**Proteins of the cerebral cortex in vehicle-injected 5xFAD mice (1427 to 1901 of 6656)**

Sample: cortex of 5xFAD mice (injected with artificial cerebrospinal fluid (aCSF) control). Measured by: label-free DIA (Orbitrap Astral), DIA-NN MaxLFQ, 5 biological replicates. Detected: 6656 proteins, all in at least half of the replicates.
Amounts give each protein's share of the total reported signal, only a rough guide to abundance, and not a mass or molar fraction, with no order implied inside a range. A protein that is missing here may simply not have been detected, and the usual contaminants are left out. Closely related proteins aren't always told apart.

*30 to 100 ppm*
Palmitoyl-protein thioesterase ABHD10, mitochondrial (Abhd10); Lysophosphatidylserine lipase ABHD12 (Abhd12); (Lyso)-N-acylphosphatidylethanolamine lipase (Abhd4); Abl interactor 1 (Abi1); 3-ketoacyl-CoA thiolase A, peroxisomal (Acaa1a); Very long-chain specific acyl-CoA dehydrogenase, mitochondrial (Acadvl); Aggrecan core protein (Acan); Acyl-coenzyme A thioesterase 1 (Acot1).
Long-chain-fatty-acid--CoA ligase 4 (Acsl4); Alpha-actinin-1 (Actn1); Disintegrin and metalloproteinase domain-containing protein 10 (Adam10); Disintegrin and metalloproteinase domain-containing protein 23 (Adam23); Adenylate cyclase type 9 (Adcy9); Pituitary adenylate cyclase-activating polypeptide type I receptor (Adcyap1r1); Gamma-adducin (Add3); Adhesion G protein-coupled receptor B1 (Adgrb1).
ADP-ribosylhydrolase ARH1 (Adprh); Arf-GAP with GTPase, ANK repeat and PH domain-containing protein 2 (Agap2); 1-acyl-sn-glycerol-3-phosphate acyltransferase delta (Agpat4); Axin interactor, dorsalization-associated protein (Aida); Aminoacyl tRNA synthase complex-interacting multifunctional protein 1 (Aimp1); A-kinase anchor protein 7 isoform gamma (Akap7); Aldo-keto reductase family 1, member B10 (aldose reductase) (Akr1b10); 1,5-anhydro-D-fructose reductase (Akr1e2).
Aldehyde dehydrogenase X, mitochondrial (Aldh1b1); Delta-1-pyrroline-5-carboxylate dehydrogenase, mitochondrial (Aldh4a1); Alpha-1,3/1,6-mannosyltransferase ALG2 (Alg2); APC membrane recruitment protein 2 (Amer2); Amphoterin-induced protein 1 (Amigo1); Ankyrin repeat and MYND domain-containing protein 2 (Ankmy2); Annexin A4 (Anxa4); AP-1 complex subunit gamma-1 (Ap1g1).
AP-3 complex subunit delta-1 (Ap3d1); Amyloid beta precursor like protein 1 (Aplp1); Coatomer subunit delta (Arcn1); Brefeldin A-inhibited guanine nucleotide-exchange protein 3 (Arfgef3); Rho GTPase-activating protein 26 (Arhgap26); Rho GDP-dissociation inhibitor 2 (Arhgdib); ADP-ribosylation factor-like protein 15 (Arl15); Damage-control phosphatase ARMT1 (Armt1).
cAMP-regulated phosphoprotein 19 (Arpp19); Arsenite methyltransferase (As3mt); Ubiquitin-like-conjugating enzyme ATG3 (Atg3); ATP synthase F(1) complex subunit epsilon, mitochondrial (Atp5f1e); V-type proton ATPase subunit G 2 (Atp6v1g2); Phospholipid-transporting ATPase IA (Atp8a1); ATP synthase mitochondrial F1 complex assembly factor 1 (Atpaf1); Serine/threonine-protein kinase BRSK1 (Brsk1).
eIF5-mimic protein 1 (Bzw2); Complement C4-B (C4b); Carbonic anhydrase 4 (Ca4); Voltage-dependent calcium channel subunit alpha-2/delta-1 (Cacna2d1); Voltage-dependent calcium channel gamma-8 subunit (Cacng8); Calcium/calmodulin-dependent protein kinase II inhibitor 2 (Camk2n2); Calmodulin-regulated spectrin-associated protein 3 (Camsap3); Macrophage-capping protein (Capg).
F-actin-capping protein subunit alpha-1 (Capza1); Capping protein, Arp2/3 and myosin-I linker protein 2 (Carmil2); Peripheral plasma membrane protein CASK (Cask); Catalase (Cat); Chromobox protein homolog 3 (Cbx3); Coiled-coil domain-containing protein 43 (Ccdc43); Copper chaperone for superoxide dismutase (Ccs); Vacuolar fusion protein CCZ1 homolog (Ccz1).
CD44 antigen (Cd44); Macrosialin (Cd68); Cell division cycle protein 23 homolog (Cdc23); Anaphase-promoting complex subunit CDC26 (Cdc26); Phosphatidate cytidylyltransferase 2 (Cds2); Choline/ethanolaminephosphotransferase 1 (Cept1); Choline O-acetyltransferase (Chat); Coiled-coil-helix-coiled-coil-helix domain-containing protein 2 (Chchd2).
MICOS complex subunit Mic25 (Chchd6); Chromogranin-A (Chga); Secretogranin-1 (Chgb); Charged multivesicular body protein 5 (Chmp5); Carbohydrate sulfotransferase 3 (Chst3); Cytoskeleton-associated protein 4 (Ckap4); CLIP-associating protein 1 (Clasp1); Clathrin interactor 1 (Clint1).
ATP-dependent Clp protease proteolytic subunit, mitochondrial (Clpp); Putative lipid scramblase CLPTM1 (Clptm1); Calsyntenin-1 (Clstn1); Clathrin light chain A (Clta); N-acylneuraminate cytidylyltransferase (Cmas); Carboxymethylenebutenolidase homolog (Cmbl); Calponin-3 (Cnn3); Contactin-2 (Cntn2).
Catechol O-methyltransferase (Comt); Catechol O-methyltransferase domain-containing protein 1 (Comtd1); Coatomer subunit beta (Copb1); Coatomer subunit gamma-2 (Copg2); COP9 signalosome complex subunit 3 (Cops3); COP9 signalosome complex subunit 5 (Cops5); Carboxypeptidase D (Cpd); Copine-1 (Cpne1).
Carnitine O-palmitoyltransferase 2, mitochondrial (Cpt2); CREB-regulated transcription coactivator 1 (Crtc1); Cysteine sulfinic acid decarboxylase (Csad); Casein kinase I isoform gamma-3 (Csnk1g3); Cathepsin S (Ctss); Cullin-1 (Cul1); Cullin-4A (Cul4a); Copper homeostasis protein cutC homolog (Cutc).
Cytochrome b5 (Cyb5a); Cytoplasmic FMR1-interacting protein 1 (Cyfip1); Cytochrome P450 (Cyp2d22); CXXC motif containing zinc binding protein (Czib); Dolichyl-diphosphooligosaccharide--protein glycosyltransferase subunit DAD1 (Dad1); Dephospho-CoA kinase domain-containing protein (Dcakd); m7GpppX diphosphatase (Dcps); Dynactin subunit 6 (Dctn6).
Diacylglycerol kinase beta (Dgkb); Dihydroorotate dehydrogenase (quinone), mitochondrial (Dhodh); Protein diaphanous homolog 1 (Diaph1); DIS3-like exonuclease 2 (Dis3l2); Dematin (Dmtn); Mitochondrial import inner membrane translocase subunit TIM14 (Dnajc19); DnaJ homolog subfamily C member 5 (Dnajc5); Dynein axonemal light chain 1 (Dnal1).
Dolichol-phosphate mannosyltransferase subunit 1 (Dpm1); Cytoplasmic dynein 1 intermediate chain 2 (Dync1i2); Proteasome adapter and scaffold protein ECM29 (Ecpas); Enhancer of mRNA-decapping protein 4 (Edc4); EGF-like repeat and discoidin I-like domain-containing protein 3 (Edil3); EH domain-containing protein 1 (Ehd1); Translation initiation factor eIF2B subunit delta (Eif2b4); Eukaryotic initiation factor 4A-I (Eif4a1).
Eukaryotic translation initiation factor 4E-binding protein 2 (Eif4ebp2); Elongin-C (Eloc); Embigin (Emb); Endonuclease domain-containing 1 protein (Endod1); Ectonucleoside triphosphate diphosphohydrolase 1 (Entpd1); Ephrin type-A receptor 4 (Epha4); EPM2A-interacting protein 1 (Epm2aip1); Epsin-1 (Epn1).
ERI1 exoribonuclease 3 (Eri3); Ermin (Ermn); Endoplasmic reticulum metallopeptidase 1 (Ermp1); ERO1-like protein alpha (Ero1a); Electron transfer flavoprotein subunit alpha, mitochondrial (Etfa); Electron transfer flavoprotein-ubiquinone oxidoreductase, mitochondrial (Etfdh); Exocyst complex component 2 (Exoc2); Exocyst complex component 5 (Exoc5).
Ezrin (Ezr); 40-kDa huntingtin-associated protein (F8a1); Soluble lamin-associated protein of 75 kDa (Fam169a); Protein FAM241B (Fam241b); F-box/LRR-repeat protein 16 (Fbxl16); F-box/LRR-repeat protein 20 (Fbxl20); Low affinity immunoglobulin gamma Fc region receptor II (Fcgr2); Ferrochelatase, mitochondrial (Fech).
Mitochondrial fission 1 protein (Fis1); Peptidyl-prolyl cis-trans isomerase FKBP5 (Fkbp5); Flotillin-1 (Flot1); Glutamate carboxypeptidase 2 (Folh1); Gamma-aminobutyric acid type B receptor subunit 2 (Gabbr2); Gamma-aminobutyric acid receptor subunit beta-3 (Gabrb3); Guanylate-binding protein 2 (Gbp2); Stalled ribosome sensor GCN1 (Gcn1).
Golgi to ER traffic protein 4 homolog (Get4); Beta-galactosidase (Glb1); Glutaredoxin-related protein 5, mitochondrial (Glrx5); GDP-mannose 4,6 dehydratase (Gmds); Guanine nucleotide-binding protein G(olf) subunit alpha (Gnal); Guanine nucleotide-binding protein G(I)/G(S)/G(O) subunit gamma-2 (Gng2); Golgi phosphoprotein 3 (Golph3); Transmembrane glycoprotein NMB (Gpnmb).
Metabotropic glycine receptor (Gpr158); Protein C10 (Grcc10); GrpE protein homolog 1, mitochondrial (Grpel1); Gelsolin (Gsn); Glutathione S-transferase kappa 1 (Gstk1); Glutathione S-transferase Mu 7 (Gstm7); Glycogenin-1 (Gyg1); Hyaluronan and proteoglycan link protein 2 (Hapln2).
Potassium/sodium hyperpolarization-activated cyclic nucleotide-gated channel 1 (Hcn1); 5'-deoxynucleotidase HDDC2 (Hddc2); Haloacid dehalogenase-like hydrolase domain-containing protein 3 (Hdhd3); HEAT repeat-containing protein 5B (Heatr5b); Protein HID1 (Hid1); Biotin--protein ligase (Hlcs); Hydroxymethylglutaryl-CoA lyase, mitochondrial (Hmgcl); High mobility group nucleosome-binding domain-containing protein 5 (Hmgn5).
Heterogeneous nuclear ribonucleoprotein K (Hnrnpk); Iron-sulfur cluster co-chaperone protein HscB (Hscb); (3R)-3-hydroxyacyl-CoA dehydrogenase (Hsd17b8); Heat shock 70 kDa protein 13 (Hspa13); Huntingtin (Htt); Isoleucine--tRNA ligase, mitochondrial (Iars2); Iron-sulfur cluster assembly factor IBA57, mitochondrial (Iba57); Insulin-degrading enzyme (Ide).
Importin-4 (Ipo4); Importin-9 (Ipo9); Immunity-related GTPase family M protein 1 (Irgm1); Iron-sulfur cluster assembly 1 homolog, mitochondrial (Isca1); Ubiquitin-like protein ISG15 (Isg15); Isochorismatase domain-containing protein 2A (Isoc2a); Integrin alpha-M (Itgam); Integrin alpha-V (Itgav).
Integrin beta-1 (Itgb1); Integrin beta-2 (Itgb2); Integrin beta-5 (Itgb5); Integral membrane protein 2B (Itm2b); Protein jagunal homolog 1 (Jagn1); Kelch repeat and BTB domain-containing protein 11 (Kbtbd11); ATP-sensitive inward rectifier potassium channel 10 (Kcnj10); G protein-activated inward rectifier potassium channel 1 (Kcnj3).
L-2-hydroxyglutarate dehydrogenase, mitochondrial (L2hgdh); Lymphocyte activation gene 3 protein (Lag3); Lysosome-associated membrane glycoprotein 5 (Lamp5); Low-density lipoprotein receptor (Ldlr); Vesicular integral-membrane protein VIP36 (Lman2); VIP36-like protein (Lman2l); Lysophospholipid acyltransferase LPCAT4 (Lpcat4); Leucine-rich repeat and fibronectin type-III domain-containing protein 5 (Lrfn5).
Leucine-rich repeat-containing protein 40 (Lrrc40); Leucine-rich repeat-containing protein 4B (Lrrc4b); Leucine-rich repeat-containing protein 57 (Lrrc57); Limbic system-associated membrane protein (Lsamp); U6 snRNA-associated Sm-like protein LSm2 (Lsm2); U6 snRNA-associated Sm-like protein LSm4 (Lsm4); U6 snRNA-associated Sm-like protein LSm6 (Lsm6); U6 snRNA-associated Sm-like protein LSm7 (Lsm7).
Tyrosine-protein kinase Lyn (Lyn); Acyl-protein thioesterase 2 (Lypla2); Cation-dependent mannose-6-phosphate receptor (M6pr); ADP-ribose glycohydrolase MACROD1 (Macrod1); MAP kinase-activating death domain protein (Madd); Mitogen-activated protein kinase kinase kinase 19 (Map3k19); MAP7 domain-containing protein 1 (Map7d1); Cell surface glycoprotein MUC18 (Mcam).
Methylmalonyl-CoA epimerase, mitochondrial (Mcee); Malignant T-cell-amplified sequence 1 (Mcts1); Calcium uniporter protein, mitochondrial (Mcu); NAD-dependent malic enzyme, mitochondrial (Me2); Myocyte-specific enhancer factor 2D (Mef2d); Protein MEMO1 (Memo1); Methionine aminopeptidase 2 (Metap2); Major facilitator superfamily domain-containing protein 6 (Mfsd6).
Glutathione S-transferase 3, mitochondrial (Mgst3); MICOS complex subunit MIC13 (Micos13); Methylmalonyl-CoA mutase, mitochondrial (Mmut); MOB kinase activator 2 (Mob2); Mannosyl-oligosaccharide glucosidase (Mogs); Ras-related protein M-Ras (Mras); Methylthioribose-1-phosphate isomerase (Mri1); S-methyl-5'-thioadenosine phosphorylase (Mtap).
Mitochondrial carrier homolog 1 (Mtch1); Protein LYRIC (Mtdh); C-1-tetrahydrofolate synthase, cytoplasmic (Mthfd1); Monofunctional C1-tetrahydrofolate synthase, mitochondrial (Mthfd1l); Serine/threonine-protein kinase mTOR (Mtor); Metaxin-1 (Mtx1); Metaxin (Mtx3); Myeloid-derived growth factor (Mydgf).
N-acetylneuraminate-9-phosphate synthase (Nans); Nucleosome assembly protein 1-like 1 (Nap1l1); Nucleosome assembly protein 1-like 4 (Nap1l4); Asparagine--tRNA ligase, cytoplasmic (Nars1); N-acetylaspartate synthetase (Nat8l); NCK-interacting protein with SH3 domain (Nckipsd); Nucleolin (Ncl); NADH dehydrogenase [ubiquinone] 1 alpha subcomplex subunit 5 (Ndufa5).
NADH dehydrogenase [ubiquinone] 1 alpha subcomplex assembly factor 4 (Ndufaf4); NADH dehydrogenase [ubiquinone] 1 beta subcomplex subunit 9 (Ndufb9); N-terminal EF-hand calcium-binding protein 2 (Necab2); Adaptin ear-binding coat-associated protein 2 (Necap2); Neuronal growth regulator 1 (Negr1); Neudesin (Nenf); NIF3-like protein 1 (Nif3l1); Protein NipSnap homolog 1 (Nipsnap1).
Neuroligin-3 (Nlgn3); Glycylpeptide N-tetradecanoyltransferase 2 (Nmt2); NPC intracellular cholesterol transporter 2 (Npc2); Neuronal pentraxin receptor (Nptxr); Ribosyldihydronicotinamide dehydrogenase [quinone] (Nqo2); Nuclear receptor-binding protein (Nrbp1); Cytosolic 5'-nucleotidase 3A (Nt5c3a); Bis(5'-nucleosyl)-tetraphosphatase [asymmetrical] (Nudt2).
ADP-sugar pyrophosphatase (Nudt5); ADP-ribose pyrophosphatase, mitochondrial (Nudt9); OCIA domain-containing protein 2 (Ociad2); 2-oxoglutarate dehydrogenase complex component E1 (Ogdh); P2X purinoceptor 7 (P2rx7); Platelet-activating factor acetylhydrolase IB subunit beta (Pafah1b1); Peptidyl-glycine alpha-amidating monooxygenase (Pam); Mitochondrial import inner membrane translocase subunit TIM16 (Pam16).
Protein PBDC1 (Pbdc1); Poly(rC)-binding protein 3 (Pcbp3); Protocadherin 7 (Pcdh7); Purkinje cell protein 4-like protein 1 (Pcp4l1); Prenylcysteine oxidase 1-like (Pcyox1l); Choline-phosphate cytidylyltransferase A (Pcyt1a); cGMP-dependent 3',5'-cyclic phosphodiesterase (Pde2a); [Pyruvate dehydrogenase (acetyl-transferring)] kinase isozyme 1, mitochondrial (Pdk1).
3-phosphoinositide-dependent protein kinase 1 (Pdpk1); Pyridoxal-dependent decarboxylase domain-containing protein 1 (Pdxdc1); Xaa-Pro dipeptidase (Pepd); Prefoldin subunit 4 (Pfdn4); Prohibitin-2 (Phb2); Phosphatidylinositol-binding clathrin assembly protein (Picalm); Phosphatidylinositol 5-phosphate 4-kinase type-2 alpha (Pip4k2a); Pirin (Pir).
Phosphatidylinositol transfer protein beta isoform (Pitpnb); Presequence protease, mitochondrial (Pitrm1); Platelet-activating factor acetylhydrolase (Pla2g7); Phospholipase A-2-activating protein (Plaa); Perilipin-3 (Plin3); Serine/threonine-protein kinase PLK1 (Plk1); Phospholipid scramblase 1 (Plscr1); Phospholipid scramblase 3 (Plscr3).
Plexin-D1 (Plxnd1); Pro-MCH (Pmch); Mitochondrial-processing peptidase subunit alpha (Pmpca); Calcium-independent phospholipase A2-gamma (Pnpla8); Pyridoxine-5'-phosphate oxidase (Pnpo); Protein O-glucosyltransferase 1 (Poglut1); Serum paraoxonase/arylesterase 2 (Pon2); Protein-serine O-palmitoleoyltransferase porcupine (Porcn).
Peptidyl-prolyl cis-trans isomerase-like 1 (Ppil1); Protein phosphatase 1G (Ppm1g); E3 ubiquitin-protein ligase PPP1R11 (Ppp1r11); Serine/threonine-protein phosphatase 2A 55 kDa regulatory subunit B alpha isoform (Ppp2r2a); Serine/threonine-protein phosphatase 2A 56 kDa regulatory subunit gamma isoform (Ppp2r5c); Serine/threonine-protein phosphatase 6 catalytic subunit (Ppp6c); Guanine nucleotide-exchange factor SEC12 (Preb); Major prion protein (Prnp).
Exopolyphosphatase PRUNE1 (Prune1); Proteasome subunit beta type-10 (Psmb10); 26S proteasome regulatory subunit 10B (Psmc6); Proteasome inhibitor PI31 subunit (Psmf1); Prostaglandin E synthase 2 (Ptges2); Prostaglandin reductase 2 (Ptgr2); Protein tyrosine phosphatase type IVA 2 (Ptp4a2); Receptor-type tyrosine-protein phosphatase delta (Ptprd).
Receptor-type tyrosine-protein phosphatase eta (Ptprj); Receptor-type tyrosine-protein phosphatase N2 (Ptprn2); Receptor-type tyrosine-protein phosphatase zeta (Ptprz1); 6-pyruvoyl tetrahydrobiopterin synthase (Pts); R3H domain-containing protein 2 (R3hdm2); Ras-related protein Rab-33A (Rab33a); Rab3 GTPase-activating protein non-catalytic subunit (Rab3gap2); Ras-related protein Rab-8A (Rab8a).
Ras-related protein Rab-8B (Rab8b); Ras-related protein Rab-9B (Rab9b); Ran-binding protein 3 (Ranbp3); Ran GTPase-activating protein 1 (Rangap1); RasGAP-activating-like protein 1 (Rasal1); Receptor expression-enhancing protein 1 (Reep1); Oligoribonuclease, mitochondrial (Rexo2); Regulator of G-protein signaling 6 (Rgs6).
RING finger protein 214 (Rnf214); Dolichyl-diphosphooligosaccharide--protein glycosyltransferase subunit 2 (Rpn2); Small ribosomal subunit protein uS13 (Rps18); Small ribosomal subunit protein eS19 (Rps19); Small ribosomal subunit protein eS28 (Rps28); Ras-related protein R-Ras (Rras); Ras suppressor protein 1 (Rsu1); NAD(P)H oxidoreductase RTN4IP1, mitochondrial (Rtn4ip1).
NAD(+) hydrolase SARM1 (Sarm1); Protein SCAI (Scai); Secretogranin-2 (Scg2); Sodium channel regulatory subunit beta-1 (Scn1b); Sodium channel regulatory subunit beta-3 (Scn3b); SCY1-like protein 2 (Scyl2); SEC24 homolog C, COPII coat complex component (Sec24c); Semaphorin-4A (Sema4a).
Semaphorin-4B (Sema4b); Selenide, water dikinase 2 (Sephs2); Serine protease inhibitor A3N (Serpina3n); Serpin B6 (Serpinb6); Leukocyte elastase inhibitor (Serpinb9); Neuroserpin (Serpini1); Seizure 6-like protein 2 (Sez6l2); Sphingosine-1-phosphate lyase 1 (Sgpl1).
Endophilin-A2 (Sh3gl1); Endophilin-A3 (Sh3gl3); SH3 and multiple ankyrin repeat domains protein 2 (Shank2); Sickle tail protein (Skt); Solute carrier family 22 member 23 (Slc22a23); Solute carrier family 23 member 2 (Slc23a2); Sodium/potassium/calcium exchanger 4 (Slc24a4); Mitochondrial outer membrane protein SLC25A46 (Slc25a46).
Long-chain fatty acid transport protein 3 (Slc27a3); Proton myo-inositol cotransporter (Slc2a13); Proton-coupled zinc antiporter SLC30A9, mitochondrial (Slc30a9); Zinc transporter ZIP12 (Slc39a12); Electrogenic sodium bicarbonate cotransporter 1 (Slc4a4); Sodium- and chloride-dependent GABA transporter 1 (Slc6a1); Solute carrier family 7 member 14 (Slc7a14); Sodium/calcium exchanger 1 (Slc8a1).
Synaptosomal-associated protein 29 (Snap29); Synaptosomal-associated protein 47 (Snap47); U1 small nuclear ribonucleoprotein C (Snrpc); Small nuclear ribonucleoprotein Sm D3 (Snrpd3); Sorting nexin-4 (Snx4); Sorting nexin-6 (Snx6); Sortilin-related receptor (Sorl1); Sperm-associated antigen 7 (Spag7).
Spastin (Spast); Translocon-associated protein subunit delta (Ssr4); START domain-containing protein 10 (Stard10); Dolichyl-diphosphooligosaccharide--protein glycosyltransferase subunit STT3A (Stt3a); Syntaxin-6 (Stx6); Protein SGT1 homolog (Sugt1); Small ubiquitin-related modifier 1 (Sumo1); Synaptic vesicle glycoprotein 2C (Sv2c).
Synaptic vesicle 2-related protein (Svop); Synapse-associated protein 1 (Syap1); Synaptogyrin-3 (Syngr3); Synaptojanin-2-binding protein (Synj2bp); Synaptotagmin-12 (Syt12); TAR DNA-binding protein 43 (Tardbp); TBC1 domain family member 24 (Tbc1d24); Tubulin-specific chaperone C (Tbcc).
Tubulin-specific chaperone D (Tbcd); Transcription elongation factor A protein 1 (Tcea1); Mitochondrial import inner membrane translocase subunit Tim21 (Timm21); Mitochondrial import inner membrane translocase subunit TIM50 (Timm50); Mitochondrial import inner membrane translocase subunit Tim8 B (Timm8b); Talin-1 (Tln1); Transmembrane 9 superfamily member 3 (Tm9sf3); Transmembrane emp24 domain-containing protein 4 (Tmed4).
Transmembrane emp24 domain-containing protein 5 (Tmed5); Transmembrane p24 trafficking protein 7 (Tmed7); Transmembrane protein 11, mitochondrial (Tmem11); Transmembrane protein 126A (Tmem126a); Transmembrane protein 163 (Tmem163); Transmembrane protein 263 (Tmem263); Cell cycle control protein 50A (Tmem30a); Transportin-3 (Tnpo3).
Tenascin-R (Tnr); Toll-interacting protein (Tollip); Mitochondrial import receptor subunit TOM40B (Tomm40l); Trophoblast glycoprotein (Tpbg); Tripeptidyl-peptidase 2 (Tpp2); Trafficking protein particle complex subunit 3 (Trappc3); Tripartite motif-containing protein 2 (Trim2); Telomerase RNA component interacting RNase (Trir).
TSC22 domain family protein 2 (Tsc22d2); TSC22 domain family protein 4 (Tsc22d4); Tumor susceptibility gene 101 protein (Tsg101); Tetraspanin-2 (Tspan2); Thiosulfate sulfurtransferase/rhodanese-like domain-containing protein 3 (Tstd3); Tetratricopeptide repeat protein 9A (Ttc9); Alpha-tocopherol transfer protein-like (Ttpal); Thioredoxin domain-containing protein 17 (Txndc17).
Thioredoxin domain-containing protein 5 (Txndc5); UDP-N-acetylhexosamine pyrophosphorylase (Uap1); Ubiquitin-like modifier-activating enzyme 6 (Uba6); Ubiquitin-conjugating enzyme E2 E3 (Ube2e3); Ubiquitin-conjugating enzyme E2 Z (Ube2z); Ubiquitin conjugation factor E4 B (Ube4b); Ubiquitin-like domain-containing CTD phosphatase 1 (Ublcp1); UBX domain-containing protein 1 (Ubxn1).
Ubiquitin carboxyl-terminal hydrolase isozyme L5 (Uchl5); Ubiquitin-fold modifier 1 (Ufm1); Ubiquitin carboxyl-terminal hydrolase 24 (Usp24); ubiquitinyl hydrolase 1 (Usp35); Vesicle-associated membrane protein 1 (Vamp1); Vesicle-associated membrane protein 7 (Vamp7); Prefoldin subunit 3 (Vbp1); Transitional endoplasmic reticulum ATPase (Vcp).
Vimentin (Vim); Vacuolar protein-sorting-associated protein 25 (Vps25); Vacuolar protein sorting-associated protein 26B (Vps26b); Vacuolar protein sorting-associated protein 4A (Vps4a); Syndetin (Vps50); Vacuolar protein sorting-associated protein 52 homolog (Vps52); Actin nucleation-promoting factor WAS (Was); WD repeat-containing protein 44 (Wdr44).
Serine/threonine-protein kinase WNK1 (Wnk1); Zinc finger C2HC domain-containing protein 1A (Zc2hc1a); BUB3-interacting and GLEBS motif-containing protein ZNF207 (Znf207).